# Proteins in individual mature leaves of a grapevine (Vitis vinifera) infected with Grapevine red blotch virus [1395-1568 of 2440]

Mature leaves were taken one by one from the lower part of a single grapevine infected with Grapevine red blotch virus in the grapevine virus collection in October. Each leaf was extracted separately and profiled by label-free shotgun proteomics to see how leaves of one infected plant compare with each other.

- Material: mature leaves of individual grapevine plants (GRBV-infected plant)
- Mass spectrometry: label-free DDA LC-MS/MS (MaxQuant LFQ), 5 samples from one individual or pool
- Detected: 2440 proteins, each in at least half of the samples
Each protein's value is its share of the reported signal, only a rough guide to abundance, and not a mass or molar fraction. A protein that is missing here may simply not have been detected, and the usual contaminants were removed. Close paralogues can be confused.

| symbol | accession | protein | amount (ppm) | found in |
| --- | --- | --- | --- | --- |
| VIT_09s0002g08090 | D7TZ94 | Fe2OG dioxygenase domain-containing protein | 21 | 3/5 |
| VIT_06s0004g02770 | F6GU12 | Serine/threonine-protein phosphatase 6 regulatory subunit 3 | 21 | 5/5 |
| VIT_01s0010g01200 | F6HGH6 | Delta(24)-sterol reductase | 21 | 5/5 |
| VIT_15s0048g02580 | D7U830 | Pyruvate dehydrogenase E1 component subunit alpha | 21 | 5/5 |
| VIT_06s0061g01120 | D7SN69 | UDP-glucuronate decarboxylase | 21 | 5/5 |
| VIT_12s0028g00930 | E0CU14 | glutathione transferase | 21 | 3/5 |
| VIT_13s0067g01340 | D7T4M3 | Uncharacterized protein | 21 | 4/5 |
| VIT_14s0068g01280 | D7SVJ2 | V-type proton ATPase subunit C | 21 | 5/5 |
| VIT_19s0014g03920 | F6H2F7 | Ubiquitinyl hydrolase 1 | 21 | 5/5 |
| VIT_09s0002g02500 | D7U032 | Ubiquitin carboxyl-terminal hydrolase | 21 | 5/5 |
| VIT_05s0077g01210 | D7SY46 | dihydrolipoyl dehydrogenase | 21 | 5/5 |
| VITISV_007322 | A5AM41 | Uncharacterized protein | 21 | 5/5 |
| VIT_02s0012g01170 | F6HTA0 | Pyruvate kinase | 21 | 5/5 |
| VIT_02s0012g00580 | F6HTC6 | Methyltransferase | 21 | 5/5 |
| VITISV_002672 | A5C138 | Phospho-2-dehydro-3-deoxyheptonate aldolase | 21 | 5/5 |
| VITISV_003070 | A5CAJ7 | Uridine 5'-monophosphate synthase | 20 | 5/5 |
| VITISV_033219 | A5B0Z2 | 40S ribosomal protein S21 | 20 | 5/5 |
| VIT_08s0058g01350 | F6GXW5 | Protein fatty acid export 3, chloroplastic | 20 | 5/5 |
| VIT_06s0061g00620 | F6GW90 | Salutaridine reductase | 20 | 5/5 |
| VIT_04s0023g00820 | D7SPM6 | ER membrane protein complex subunit 10 | 20 | 4/5 |
| VIT_07s0005g01650 | D7U2J9 | Nodal modulator 1 | 20 | 5/5 |
| VIT_14s0030g01590 | F6HTU5 | Rubredoxin | 20 | 5/5 |
| VIT_14s0108g00080 | A5ACR7 | V-type proton ATPase subunit | 20 | 5/5 |
| VIT_18s0001g03850 | E0CRC2 | 30S ribosomal protein S13, chloroplastic | 20 | 5/5 |
| VIT_07s0104g01470 | D7TP29 | Prokaryotic-type class I peptide chain release factors domain-containing protein | 20 | 5/5 |
| VIT_07s0031g02350 | F6H4D8 | Auxilin-related protein 2 | 20 | 4/5 |
| VIT_07s0005g00250 | F6HZ37 | Co-chaperone protein p23 | 20 | 4/5 |
| VIT_15s0021g01370 | F6GVB4 | Uncharacterized protein | 20 | 5/5 |
| VIT_10s0003g04360 | F6HLW1 | DNA damage-binding protein 1 | 20 | 3/5 |
| VIT_15s0048g00350 | D0VBC7 | 3-phosphoshikimate 1-carboxyvinyltransferase | 20 | 5/5 |
| VIT_16s0098g01230 | E0CV99 | Cytochrome b5 heme-binding domain-containing protein | 20 | 5/5 |
| VIT_02s0025g03190 | F6HUA8 | Uncharacterized protein | 20 | 5/5 |
| VIT_10s0003g00250 | F6HM34 | Alpha-1,4 glucan phosphorylase | 20 | 5/5 |
| VIT_04s0008g06210 | F6H3V9 | Flotillin-like | 20 | 5/5 |
| VIT_09s0018g01940 | A5B2Z7 | Pyruvate dehydrogenase E1 component subunit alpha | 20 | 5/5 |
| VIT_05s0094g01480 | F6HB41 | 4-hydroxy-tetrahydrodipicolinate reductase | 20 | 5/5 |
| VIT_12s0059g02250 | D7TEL8 | Large ribosomal subunit protein uL6c | 20 | 5/5 |
| VIT_07s0031g00820 | D7SVZ1 | Methionine aminopeptidase | 19 | 5/5 |
| VIT_07s0005g00670 | F6HZ58 | DUF538 domain-containing protein | 19 | 5/5 |
| VIT_14s0083g01010 | D7SMN4 | DSBA-like thioredoxin domain-containing protein | 19 | 5/5 |
| VIT_18s0001g06250 | F6H0X2 | Phospho-2-dehydro-3-deoxyheptonate aldolase | 19 | 5/5 |
| VIT_04s0023g03520 | F6GWM3 | Cold shock domain-containing protein 3 | 19 | 5/5 |
| VIT_15s0046g03700 | D7UC23 | RmlD-like substrate binding domain-containing protein | 19 | 5/5 |
| VITISV_021053 | A5C9X5 | Band 7 domain-containing protein | 19 | 5/5 |
| VIT_15s0046g02010 | A5AD40 | Mitogen-activated protein kinase | 19 | 5/5 |
| VIT_05s0029g00020 | A5BL45 | 60S ribosomal protein L13a-4 | 19 | 5/5 |
| VIT_07s0129g01040 | D7TTE6 | P-type ATPase A domain-containing protein | 19 | 3/5 |
| VIT_04s0008g05920 | D7SUY6 | Golgi SNAP receptor complex member 1 | 19 | 4/5 |
| VIT_17s0000g07640 | D7SHY4 | Uncharacterized protein | 19 | 3/5 |
| VIT_03s0038g02590 | F6I0Z2 | PCI domain-containing protein | 19 | 5/5 |
| rpl16 | Q0ZIY1 | Large ribosomal subunit protein uL16c | 19 | 5/5 |
| VITISV_030413 | A5BL03 | Carotene epsilon-monooxygenase | 19 | 5/5 |
| VIT_06s0004g03140 | D7SKV8 | Isovaleryl-CoA dehydrogenase, mitochondrial | 19 | 5/5 |
| VIT_16s0039g00990 | F6HEA5 | glutathione transferase | 19 | 5/5 |
| VIT_00s0304g00070 | D7UE33 | PLAT domain-containing protein | 19 | 3/5 |
| VIT_06s0004g01470 | F6GUA7 | Lipoxygenase | 19 | 5/5 |
| VIT_04s0008g02850 | D7SU52 | Proteasome subunit beta type | 19 | 5/5 |
| VIT_02s0025g04610 | F6HUI7 | Uncharacterized protein | 19 | 4/5 |
| VIT_01s0011g01300 | F6HFT3 | Rhamnogalacturonase A/B/Epimerase-like pectate lyase domain-containing protein | 19 | 5/5 |
| VIT_02s0087g00400 | D7TFE6 | Pectin acetylesterase | 19 | 5/5 |
| VIT_12s0035g00760 | F6HK52 | ATP phosphoribosyltransferase | 19 | 5/5 |
| VIT_17s0000g00870 | F6I1V9 | D-cysteine desulfhydrase | 19 | 5/5 |
| VIT_19s0090g01610 | F6HEM4 | C2 domain-containing protein | 19 | 5/5 |
| VIT_08s0007g07350 | F6HLB8 | Uncharacterized protein | 19 | 5/5 |
| VIT_09s0002g04010 | D7U0F6 | 2Fe-2S ferredoxin-type domain-containing protein | 19 | 5/5 |
| VIT_00s0259g00120 | D7SSK1 | Oligopeptide transporter 3 | 18 | 5/5 |
| VIT_13s0156g00070 | F6HPS1 | RNA helicase | 18 | 5/5 |
| VITISV_040144 | A5B6T4 | Lipoyl-binding domain-containing protein | 18 | 5/5 |
| VIT_13s0019g05380 | D7TM13 | Uncharacterized protein | 18 | 5/5 |
| VIT_06s0009g02320 | D7T1C6 | 4-(cytidine 5'-diphospho)-2-C-methyl-D-erythritol kinase | 18 | 5/5 |
| VIT_08s0040g01400 | D7TQQ3 | TPM domain-containing protein | 18 | 5/5 |
| VIT_05s0102g00480 | F6HYS8 | RNA helicase | 18 | 5/5 |
| VITISV_044164 | A5B3M9 | Chlorophyllase | 18 | 5/5 |
| VIT_18s0001g13250 | A5AML5 | Thioredoxin | 18 | 5/5 |
| VIT_17s0000g03820 | F6GTK2 | Uncharacterized protein | 18 | 5/5 |
| VIT_07s0031g03200 | D7SWL7 | Ferrochelatase | 18 | 5/5 |
| VIT_14s0219g00150 | F6GX63 | Succinate dehydrogenase [ubiquinone] iron-sulfur subunit, mitochondrial | 18 | 5/5 |
| VIT_08s0040g03320 | D7TQ89 | Arginine biosynthesis bifunctional protein ArgJ, chloroplastic | 18 | 5/5 |
| VIT_19s0085g00820 | F6H9U0 | Inosine-5-monophosphate dehydrogenase | 18 | 5/5 |
| VIT_18s0001g01430 | F6HJC1 | Uncharacterized protein | 18 | 3/5 |
| VIT_07s0130g00350 | D7TB41 | serine C-palmitoyltransferase | 18 | 5/5 |
| CysP | F6I1A2 | Cysteine protease RD19A | 18 | 5/5 |
| VIT_06s0004g08180 | F6GU78 | Eukaryotic translation initiation factor 2 subunit beta | 18 | 5/5 |
| VITISV_018854 | A5BVI0 | Prohibitin | 18 | 5/5 |
| VIT_01s0150g00200 | D7TFJ5 | Peptidylprolyl isomerase | 18 | 5/5 |
| VIT_08s0007g01100 | F6HL38 | uracil phosphoribosyltransferase | 18 | 4/5 |
| VIT_13s0067g03300 | F6HC66 | Leucine aminopeptidase | 18 | 5/5 |
| VIT_05s0077g00030 | F6HX05 | Ammonium transporter | 18 | 4/5 |
| VIT_03s0038g00750 | D7U5G4 | Ubiquitin fusion degradation protein 1-like | 18 | 5/5 |
| VIT_00s0194g00270 | F6HCW3 | Smr domain-containing protein | 18 | 5/5 |
| VIT_09s0002g02200 | F6HY18 | Protein ROOT HAIR DEFECTIVE 3 homolog | 18 | 5/5 |
| VIT_15s0021g00530 | D7SM50 | Protein TRIGALACTOSYLDIACYLGLYCEROL 4, chloroplastic | 18 | 5/5 |
| VIT_19s0015g01380 | F6I592 | Enhancer of mRNA-decapping protein 4 | 18 | 5/5 |
| VIT_19s0085g00040 | D7T0Y4 | Ubiquitin-like domain-containing protein | 18 | 3/5 |
| VIT_11s0037g00850 | F6HYM4 | Uncharacterized protein | 18 | 5/5 |
| VIT_13s0019g03680 | D7TME6 | Ureidoglycolate hydrolase | 18 | 5/5 |
| VIT_14s0108g01040 | D7SXE3 | K Homology domain-containing protein | 18 | 5/5 |
| VIT_06s0004g02840 | F6GU07 | 60S ribosomal protein L12 | 18 | 4/5 |
| VIT_13s0067g03290 | F6HC67 | Large ribosomal subunit protein uL10c | 18 | 5/5 |
| VIT_05s0062g00130 | F6I4C2 | Protein transport protein SEC23 | 18 | 5/5 |
| B2ZP02 | B2ZP02 | Beta-1,3-glucanase | 18 | 5/5 |
| VIT_18s0001g03300 | E0CR92 | Aminotransferase class I/classII large domain-containing protein | 18 | 5/5 |
| VITISV_042376 | A5BAZ0 | Ribosomal protein L3 | 18 | 4/5 |
| VIT_06s0004g05430 | D7SK85 | Tropinone reductase-like, chloroplastic | 18 | 5/5 |
| VITISV_034639 | A5C4X8 | P-type Ca(2+) transporter | 18 | 5/5 |
| VIT_01s0137g00420 | D7SME1 | Proteasome subunit beta type | 17 | 5/5 |
| VITISV_023568 | A5C9F4 | Glycerol-3-phosphate dehydrogenase | 17 | 5/5 |
| VIT_12s0055g00180 | F6H1Q6 | Glycosyltransferase | 17 | 5/5 |
| VIT_05s0020g01840 | F6HDH4 | Divinyl chlorophyllide a 8-vinyl-reductase, chloroplastic | 17 | 5/5 |
| VIT_06s0004g04430 | F6GV29 | E2 ubiquitin-conjugating enzyme | 17 | 5/5 |
| VIT_18s0089g01210 | D7SMT5 | (S)-ureidoglycine aminohydrolase cupin domain-containing protein | 17 | 3/5 |
| VIT_02s0025g04050 | F6HUF2 | UBX domain-containing protein | 17 | 4/5 |
| VIT_19s0014g00290 | F6H2K4 | UDP-glucose 4,6-dehydratase | 17 | 5/5 |
| VIT_12s0035g01210 | D7TGR0 | Cytochrome c domain-containing protein | 17 | 5/5 |
| ValCS | E5GAF7 | Terpene synthase | 17 | 5/5 |
| VIT_01s0011g06450 | F6HF99 | NADP-dependent oxidoreductase domain-containing protein | 17 | 5/5 |
| VITISV_006634 | A5BG20 | Uncharacterized protein | 17 | 5/5 |
| VIT_03s0091g00230 | A5BB38 | Uncharacterized protein | 17 | 5/5 |
| VIT_10s0003g00360 | F6HM42 | Uncharacterized protein | 17 | 5/5 |
| VIT_13s0019g05130 | F6HNB7 | Carboxypeptidase | 17 | 5/5 |
| VIT_06s0061g00080 | D7SNG1 | Saccharopine dehydrogenase NADP binding domain-containing protein | 17 | 5/5 |
| VIT_13s0139g00170 | F6HVE9 | Uridine 5'-monophosphate synthase | 17 | 5/5 |
| VIT_05s0062g00430 | F6I4E0 | Glycosyltransferase | 17 | 3/5 |
| VIT_00s0204g00170 | F6I793 | Light-harvesting complex-like protein 3 isotype 2, chloroplastic | 17 | 5/5 |
| VIT_18s0001g05810 | B2LXS2 | Mitochondrial cytochrome c | 17 | 5/5 |
| VIT_05s0124g00400 | F6I3S6 | 2-isopropylmalate synthase | 17 | 4/5 |
| VIT_11s0016g01770 | D7TCL2 | mitogen-activated protein kinase kinase | 17 | 5/5 |
| VIT_12s0057g00260 | D7TD11 | NADH:ubiquinone reductase (non-electrogenic) | 17 | 5/5 |
| VIT_00s0229g00110 | F6I040 | Agenet domain-containing protein | 17 | 5/5 |
| VIT_10s0116g00950 | D7SM91 | Haloacid dehalogenase-like hydrolase domain-containing protein | 17 | 5/5 |
| VIT_12s0057g01250 | D7TD93 | SET domain-containing protein | 17 | 5/5 |
| VIT_02s0025g00280 | F6HUM9 | Histidine kinase/HSP90-like ATPase domain-containing protein | 17 | 5/5 |
| VITISV_024651 | A5BH88 | Peptidylprolyl isomerase | 17 | 5/5 |
| VITISV_004401 | A5BMJ0 | Adenylosuccinate lyase | 17 | 5/5 |
| VIT_01s0011g03380 | F6HFN8 | Dihydrolipoamide acetyltransferase component of pyruvate dehydrogenase complex | 17 | 5/5 |
| VIT_07s0031g01230 | D7SW25 | Ribosomal protein eL8/eL30/eS12/Gadd45 domain-containing protein | 17 | 5/5 |
| VIT_19s0177g00340 | D7T0C7 | Protein LHCP TRANSLOCATION DEFECT | 17 | 5/5 |
| VITISV_012676 | A5AXM6 | NAD-dependent epimerase/dehydratase domain-containing protein | 17 | 5/5 |
| VIT_03s0038g02680 | F6I0Y5 | Amine oxidase domain-containing protein | 17 | 4/5 |
| VIT_02s0087g00770 | D7TFC0 | ABC transporter E family member 2 | 17 | 5/5 |
| VIT_08s0040g00600 | F6HQR1 | NAC-A/B domain-containing protein | 17 | 4/5 |
| VIT_13s0067g02640 | D7T4E7 | Alpha-galactosidase | 16 | 5/5 |
| VIT_14s0081g00240 | F6HVK5 | phosphoribosylaminoimidazole carboxylase | 16 | 5/5 |
| VITISV_016640 | A5C376 | Uncharacterized protein | 16 | 5/5 |
| VIT_12s0034g00080 | F6H995 | Glycosyltransferase | 16 | 5/5 |
| VIT_06s0004g05890 | F6GUV6 | Neutral ceramidase | 16 | 5/5 |
| VIT_04s0008g07110 | F6H3K6 | Peptidase A1 domain-containing protein | 16 | 5/5 |
| Pi2 | F6H8P9 | Putative inorganic phosphate transporter 1-7 | 16 | 5/5 |
| ANR | D7U6G6 | Anthocyanidin reductase ((2S)-flavan-3-ol-forming) | 16 | 5/5 |
| VIT_17s0000g06180 | F6GT81 | AB hydrolase-1 domain-containing protein | 16 | 5/5 |
| VITISV_008535 | A5BMI9 | Nudix hydrolase domain-containing protein | 16 | 5/5 |
| VITISV_012454 | A5BWJ3 | Dihydrodipicolinate reductase-like protein CRR1, chloroplastic | 16 | 4/5 |
| VIT_19s0177g00220 | D7T0B5 | Electron transfer flavoprotein subunit alpha | 16 | 5/5 |
| VIT_08s0007g05710 | F6HLP5 | FAD-binding PCMH-type domain-containing protein | 16 | 5/5 |
| VIT_09s0002g01450 | D7TZU0 | NAD(P)-binding domain-containing protein | 16 | 5/5 |
| VIT_13s0067g03470 | D7T492 | glutathione transferase | 16 | 5/5 |
| VIT_01s0011g05210 | D7T8Q7 | phosphoglucomutase (alpha-D-glucose-1,6-bisphosphate-dependent) | 16 | 5/5 |
| VIT_04s0023g00670 | D7SPN8 | W2 domain-containing protein | 16 | 5/5 |
| VIT_18s0072g00080 | D7SRG1 | Sugar phosphate transporter domain-containing protein | 16 | 4/5 |
| VITISV_042367 | A5BF60 | Peptide-methionine (R)-S-oxide reductase | 16 | 5/5 |
| VIT_08s0032g00440 | D7U8L0 | t-SNARE coiled-coil homology domain-containing protein | 16 | 5/5 |
| VIT_14s0030g01170 | D7TUS9 | Uncharacterized protein | 16 | 5/5 |
| VIT_15s0021g01160 | D7SM13 | RRM domain-containing protein | 16 | 4/5 |
| VIT_07s0005g05850 | D7U3G3 | Uncharacterized protein | 16 | 4/5 |
| VITISV_034450 | A5AXY1 | Asparagine synthetase [glutamine-hydrolyzing] | 16 | 5/5 |
| VIT_09s0002g05110 | F6HX39 | Integrase catalytic domain-containing protein | 16 | 5/5 |
| VIT_09s0002g01900 | F6HY05 | Aminopeptidase | 16 | 5/5 |
| VIT_18s0001g03080 | F6H0S4 | LysM domain-containing protein | 16 | 5/5 |
| VIT_19s0177g00200 | D7T0B3 | Phytocyanin domain-containing protein | 16 | 5/5 |
| HT5 | Q3L7K6 | Hexose transporter | 16 | 5/5 |
| VIT_06s0004g08150 | A5BRL4 | Trans-cinnamate 4-monooxygenase | 16 | 5/5 |
| VIT_18s0001g12640 | F6H053 | CBS domain-containing protein | 16 | 5/5 |
| VIT_06s0004g05730 | D7SK62 | Uncharacterized protein | 16 | 4/5 |
| VIT_06s0004g02890 | F6GU04 | Protein disulfide-isomerase | 16 | 5/5 |